**Oryza sativa LOC_Os10g41960 – Eukaryotic translation initiation factor 3 subunit B**

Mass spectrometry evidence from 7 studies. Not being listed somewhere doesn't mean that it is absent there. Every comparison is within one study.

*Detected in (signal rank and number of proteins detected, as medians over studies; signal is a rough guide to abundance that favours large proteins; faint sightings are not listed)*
shoot  rank 460 of 4300 (1 study)
shoot (Oryza sativa with Rhizoctonia solani)  rank 490 of 4300 (1 study)
cultured cells  rank 830 of 1900 (1 study)
leaf  rank 1500 of 6200 (3 studies, 820 to 3700)
leaf (Oryza sativa with Magnaporthe oryzae)  rank 1200 of 2300 (1 study)
anther  rank 1100 of 1700 (1 study)

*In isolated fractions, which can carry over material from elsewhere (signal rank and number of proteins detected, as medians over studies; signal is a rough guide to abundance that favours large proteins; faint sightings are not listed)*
leaf, plasma membrane  rank 400 of 2000 (1 study)
leaf sheath, plasma membrane  rank 440 of 1900 (1 study)
shoot, extracellular vesicles  rank 940 of 3900 (1 study)